Title: Cedrela fissilis in vitro shoots under a WmBdR LED lamp versus a fluorescent lamp

Shoots of the tropical tree Cedrela fissilis were regenerated from cotyledonary nodal segments on MS medium with the cytokinin 6-benzyladenine. They were grown either under an LED lamp designated WmBdR or under a conventional fluorescent lamp, so the comparison concerns light spectrum quality during in vitro shoot development. Light quality acts as a developmental signal, and shoots under the LED grew longer. Proteins were identified against a protein database predicted from a de novo transcriptome assembly of the species.

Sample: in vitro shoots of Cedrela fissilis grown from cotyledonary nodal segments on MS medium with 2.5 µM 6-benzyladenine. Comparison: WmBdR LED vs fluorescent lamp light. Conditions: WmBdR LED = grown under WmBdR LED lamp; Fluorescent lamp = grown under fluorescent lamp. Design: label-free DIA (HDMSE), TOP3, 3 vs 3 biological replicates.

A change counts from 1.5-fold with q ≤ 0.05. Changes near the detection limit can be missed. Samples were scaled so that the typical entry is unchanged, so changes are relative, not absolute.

Of 550 proteins compared, 34 were higher and 65 lower in “WmBdR LED” than in “Fluorescent lamp”.

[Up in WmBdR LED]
  Ce_fissilis.001130.1, Fructose-bisphosphate aldolase, cytoplasmic isozyme 1	15x, 3/3 agree
  Ce_fissilis.015914.1, Endoplasmin homolog	6.6x, 3/3 agree
  Ce_fissilis.012960.1, Chaperone protein clpc, chloroplastic	5.4x, 3/3 agree
  Ce_fissilis.002484.1, Tubulin beta-5 chain	4.5x, 3/3 agree
  Ce_fissilis.009003.1, Argininosuccinate synthase, chloroplastic	4x, 3/3 agree
  Ce_fissilis.013030.1, Endochitinase ep3-like	3.6x, 3/3 agree
  Ce_fissilis.013080.1, Upf0603 protein at1g54780, chloroplastic	3.5x, 3/3 agree
  Ce_fissilis.011818.1, Thaumatin-like protein 1	3.4x, 3/3 agree
  Ce_fissilis.006480.1, Heat shock cognate protein 80	3.4x, 3/3 agree
  Ce_fissilis.016375.3, Glycine-rich rna-binding protein grp1a-like	3.3x, 3/3 agree
  Ce_fissilis.011438.1, Malate dehydrogenase, cytoplasmic-like isoform x1	3.2x, 3/3 agree
  Ce_fissilis.001988.1, Probable 6-phosphogluconolactonase 4, chloroplastic	3x, 3/3 agree
  Ce_fissilis.009290.1, Elongation factor 1-alpha	2.8x, 3/3 agree
  Ce_fissilis.016689.1, Tubulin beta-2 chain	2.7x, 3/3 agree
  Ce_fissilis.004061.1, Malate dehydrogenase, glyoxysomal	2.6x, 3/3 agree
  Ce_fissilis.018179.1, Probable plastid-lipid-associated protein 13, chloroplastic	2.4x, 3/3 agree
  Ce_fissilis.000463.1, Mitochondrial phosphate carrier protein 3, mitochondrial-like	2.4x, 3/3 agree
  Ce_fissilis.014513.1, Cytochrome c oxidase subunit 2	2.3x, 3/3 agree
  Ce_fissilis.013196.1, Miraculin-like protein 2	2.3x, 3/3 agree
  Ce_fissilis.010897.1, Heme-binding protein 2	2.3x, 3/3 agree
  Ce_fissilis.012572.1, Cell division cycle protein 48 homolog	2.3x, 3/3 agree
  Ce_fissilis.003787.1, Major allergen pru av 1	2.2x, 3/3 agree
  Ce_fissilis.000574.1, Pathogenesis-related protein pr-4-like	2.2x, 3/3 agree
  Ce_fissilis.009742.1, Peptidyl-prolyl cis-trans isomerase cyp38, chloroplastic	2.2x, 3/3 agree
  Ce_fissilis.009901.1, Proteasome subunit alpha type-4	2.2x, 3/3 agree
  Ce_fissilis.001790.1, Photosystem i reaction center subunit ii, chloroplastic-like	2.1x, 3/3 agree
  Ce_fissilis.013763.1, Fructose-bisphosphate aldolase 3, chloroplastic	2.1x, 3/3 agree
  Ce_fissilis.001130.2, Fructose-bisphosphate aldolase, cytoplasmic isozyme 1	1.9x, 3/3 agree
  Ce_fissilis.017405.1, Peroxidase 12	1.8x, 3/3 agree
  Ce_fissilis.016779.2, Rhodanese-like domain-containing protein 4, chloroplastic	1.8x, 3/3 agree
  Ce_fissilis.017839.2, 2-keto-3-deoxy-l-rhamnonate aldolase	1.8x, 3/3 agree
  Ce_fissilis.002001.1, Glutathione reductase, cytosolic	1.7x, 3/3 agree
  Ce_fissilis.009721.1, Putative phosphatidylglycerol/phosphatidylinositol transfer protein ddb_g0282179	1.7x, 3/3 agree

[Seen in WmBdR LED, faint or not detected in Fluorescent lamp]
  Ce_fissilis.011698.1, Alpha-galactosidase 1	3/3 replicates

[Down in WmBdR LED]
  Ce_fissilis.004365.1, Hypersensitive-induced response protein-like protein 1	42x, 2/2 agree
  Ce_fissilis.005602.1, Carbonic anhydrase 2 isoform x1	9.7x, 3/3 agree
  Ce_fissilis.018551.1, Ubiquitin receptor rad23c	7x, 2/2 agree
  Ce_fissilis.013959.2, Tubulin beta-5 chain	6.1x, 3/3 agree
  Ce_fissilis.006452.1, Thioredoxin-like protein cdsp32, chloroplastic	5.8x, 3/3 agree
  Ce_fissilis.015876.2, Legumin b	5.4x, 3/3 agree
  Ce_fissilis.015325.3, MLP-like protein 31	5x, 3/3 agree
  Ce_fissilis.014335.1, Ubiquitin-conjugating enzyme e2-17 kda	4.9x, 3/3 agree
  Ce_fissilis.004434.1, Thioredoxin h-type	4.9x, 3/3 agree
  Ce_fissilis.003231.1, Ubiquitin-conjugating enzyme e2 variant 1d	4.5x, 3/3 agree
  Ce_fissilis.015457.1, Alpha/beta-hydrolase superfamily protein	4.4x, 3/3 agree
  Ce_fissilis.002760.1, Eukaryotic initiation factor 4a-15	4.4x, 3/3 agree
  Ce_fissilis.002226.1, Peroxidase 3	4.1x, 2/2 agree
  Ce_fissilis.000430.1, Universal stress protein phos32	4x, 2/2 agree
  Ce_fissilis.004297.2, (+)-neomenthol dehydrogenase	4x, 3/3 agree
  Ce_fissilis.014031.1, Beta-tubulin	4x, 3/3 agree
  Ce_fissilis.018886.1, Nad-dependent malic enzyme 62 kda isoform, mitochondrial	4x, 3/3 agree
  Ce_fissilis.008404.1, Glutamine synthetase cytosolic isozyme 2	4x, 3/3 agree
  Ce_fissilis.010325.2, Berberine bridge enzyme-like 24	3.9x, 3/3 agree
  Ce_fissilis.015082.1, L-ascorbate oxidase homolog	3.9x, 3/3 agree
  Ce_fissilis.019047.1, Plat domain-containing protein 3-like	3.6x, 3/3 agree
  Ce_fissilis.008921.1, Desiccation-related protein at2g46140	3.6x, 3/3 agree
  Ce_fissilis.012078.1, Actin	3.4x, 3/3 agree
  Ce_fissilis.005087.1, Glutaredoxin	3.4x, 3/3 agree
  Ce_fissilis.012548.1, Eukaryotic translation initiation factor 3 subunit f	3.3x, 3/3 agree
  Ce_fissilis.017944.1, Alpha-xylosidase 1	3.2x, 3/3 agree
  Ce_fissilis.016317.1, Glyoxylate/succinic semialdehyde reductase 1-like	2.9x, 3/3 agree
  Ce_fissilis.011648.1, Glyceraldehyde-3-phosphate dehydrogenase, cytosolic	2.9x, 3/3 agree
  Ce_fissilis.009318.1, Auxin-binding protein abp19a	2.8x, 3/3 agree
  Ce_fissilis.013635.2, Gamma-glutamyltranspeptidase 1	2.8x, 3/3 agree
  Ce_fissilis.018172.1, Proteasome subunit alpha type-6	2.7x, 2/2 agree
  Ce_fissilis.002939.2, Peptide methionine sulfoxide reductase b5-like	2.7x, 3/3 agree
  Ce_fissilis.014972.1, Malate dehydrogenase, glyoxysomal	2.7x, 3/3 agree
  Ce_fissilis.005711.1, Protease do-like 1, chloroplastic	2.6x, 3/3 agree
  Ce_fissilis.013307.1, Glutamine synthetase nodule isozyme-like	2.6x, 3/3 agree
  Ce_fissilis.016681.1, Carotenoid 9,10(9',10')-cleavage dioxygenase 1	2.5x, 3/3 agree
  Ce_fissilis.003520.1, Thiamine thiazole synthase, chloroplastic	2.5x, 3/3 agree
  Ce_fissilis.012274.1, Aquaporin pip2-7	2.5x, 3/3 agree
  Ce_fissilis.009504.1, Beta-glucosidase 24	2.4x, 2/2 agree
  Ce_fissilis.005032.1, Dna damage-repair/toleration protein drt102	2.4x, 3/3 agree
  Ce_fissilis.007257.1, Alpha carbonic anhydrase 7-like	2.4x, 3/3 agree
  Ce_fissilis.006691.2, Isocitrate dehydrogenase [nadp]	2.4x, 3/3 agree
  Ce_fissilis.015062.2, Hypersensitive-induced response protein 2	2.3x, 3/3 agree
  Ce_fissilis.001212.2, 14 kda proline-rich protein dc2.15-like	2.3x, 3/3 agree
  Ce_fissilis.007829.1, Plastid-lipid-associated protein 6, chloroplastic	2.2x, 3/3 agree
  Ce_fissilis.011248.1, Probable ribose-5-phosphate isomerase 3, chloroplastic	2.1x, 3/3 agree
  Ce_fissilis.016375.2, Glycine-rich rna-binding protein-like	2x, 3/3 agree
  Ce_fissilis.006083.1, Alpha tubulin	2x, 3/3 agree
  Ce_fissilis.014996.1, Tubulin beta-1 chain	2x, 3/3 agree
  Ce_fissilis.010244.1, Lactoylglutathione lyase isoform x1	1.9x, 3/3 agree
  Ce_fissilis.018219.3, 2-alkenal reductase (nadp(+)-dependent)-like	1.9x, 3/3 agree
  Ce_fissilis.018166.1, Cbs domain-containing protein cbsx3, mitochondrial-like	1.7x, 3/3 agree

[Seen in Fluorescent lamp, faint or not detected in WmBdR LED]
  Ce_fissilis.010272.1, Translationally-controlled tumor protein homolog	3/3 replicates
  Ce_fissilis.017826.1, Groes-like zinc-binding alcohol dehydrogenase family protein	3/3 replicates
  Ce_fissilis.008398.2, Tubulin alpha-3 chain	3/3 replicates
  Ce_fissilis.016765.1, Xanthohumol 4-o-methyltransferase-like	3/3 replicates
  Ce_fissilis.003688.1, 6-phosphogluconate dehydrogenase, decarboxylating 3	3/3 replicates
  Ce_fissilis.002714.1, Ubiquitin-activating enzyme e1 1-like isoform x2	3/3 replicates
  Ce_fissilis.013077.2, Aspartic proteinase a1-like	3/3 replicates
  Ce_fissilis.012161.1, Nadp-dependent malic enzyme	3/3 replicates
  Ce_fissilis.015354.1, 1-aminocyclopropane-1-carboxylate oxidase	3/3 replicates
  Ce_fissilis.000045.1, Pectin acetylesterase 8	3/3 replicates
  Ce_fissilis.002047.2, Probable nucleoredoxin 1	3/3 replicates
  Ce_fissilis.006148.1, Glyceraldehyde-3-phosphate dehydrogenase, cytosolic	3/3 replicates
  Ce_fissilis.002922.1, Heat shock cognate 70 kda protein 2-like	3/3 replicates

Argininosuccinate synthase, an enzyme of arginine synthesis that feeds polyamine production, is higher under the LED lamp. The ethylene-forming enzyme 1-aminocyclopropane-1-carboxylate oxidase was detected only under fluorescent light, and two ubiquitin-conjugating enzymes are lower under the LED. Because entries are transcripts from a de novo assembly, closely related isoforms can move in opposite directions, as seen for the tubulin beta-5 chains; individual isoform calls deserve caution.